**Rattus norvegicus Irf2bp2 Interferon regulatory factor 2 binding protein 2**

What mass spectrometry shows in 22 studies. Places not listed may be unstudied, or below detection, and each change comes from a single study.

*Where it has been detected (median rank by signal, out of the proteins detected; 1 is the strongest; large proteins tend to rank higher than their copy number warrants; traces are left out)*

PC12 cells  #820 of 3700 (2 studies, 800 to 850)
cultured neuronal cells  #1300 of 6300 (1 study)
INS-1E cells  #2300 of 10000 (1 study)
bone marrow mesenchymal stromal cells  #2200 of 7300 (1 study)
NR8383 cells  #2400 of 6000 (1 study)
primitive heart tube  #2700 of 7100 (1 study)
submandibular gland  #2300 of 4700 (1 study)
Sertoli cells  #2300 of 4400 (1 study)
atrial cardiomyocytes  #2300 of 4400 (1 study)
right atrium  #2800 of 5700 (1 study)
left atrium  #2800 of 5600 (1 study)
cardiomyocytes  #3000 of 5500 (1 study)
heart primordium  #3500 of 7200 (1 study)
kidney tubules  #3200 of 5900 (1 study)
right ventricle  #3100 of 5300 (1 study)
thymus  #2700 of 3800 (1 study)
left ventricle  #3200 of 5400 (1 study)
INS-1 cells  #3200 of 4600 (1 study)
glomerulus  #3700 of 6200 (1 study)
hippocampus  #4600 of 8000 (3 studies, 2100 to 6400)
neurointermediate lobe of pituitary  #4700 of 7800 (1 study)

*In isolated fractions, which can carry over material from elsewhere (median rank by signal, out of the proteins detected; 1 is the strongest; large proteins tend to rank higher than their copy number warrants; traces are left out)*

INS-1E cells, membranes  #1600 of 9300 (1 study)

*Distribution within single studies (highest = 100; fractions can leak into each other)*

fractions of INS-1E cells: membranes 100, whole 74, nucleus 45, cytoplasm 44

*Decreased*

angiotumoroid (tumor cells plus microvascular fragments) vs tumor cell spheroid — angiotumoroids of primary rat breast tumor cells co-cultured with adipose-derived microvascular fragments in low-attachment culture vs spheroids of primary rat breast tumor cells grown in low-attachment culture — 1.6x (n=4)
angiotumoroid (tumor cells plus microvascular fragments) vs microvascular fragment spheroid — angiotumoroids of primary rat breast tumor cells co-cultured with adipose-derived microvascular fragments in low-attachment culture vs spheroids of rat adipose-derived microvascular fragments grown in low-attachment culture — 1.6x (n=4)
iE-DAP with CDX vs iE-DAP alone — rat alveolar macrophage NR8383 cells — 1.6x (n=4)

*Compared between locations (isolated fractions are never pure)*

cytoplasm vs total lysate — Rattus norvegicus INS-1E cells — 2.3x lower (n=3)
nucleus vs total lysate — Rattus norvegicus INS-1E cells — 1.7x lower (n=3)
leg muscle vs kidney — Rattus norvegicus — 2x higher (n=4)

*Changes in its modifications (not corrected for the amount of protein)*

S254 phosphorylation (M0R9Z5): hyperosmotic stress vs untreated — differentiated rat L6 myotubes — 4.8x higher (n=3)